# SNTB2 (Syntrophin beta 2), Felis catus

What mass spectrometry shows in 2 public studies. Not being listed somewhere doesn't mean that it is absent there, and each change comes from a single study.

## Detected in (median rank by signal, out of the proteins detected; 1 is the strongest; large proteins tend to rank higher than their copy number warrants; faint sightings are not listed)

- connective tissue: #420 of 1800 (1 study)
- renal cortex: #1300 of 2600 (1 study)
- renal medulla: #1300 of 2400 (1 study)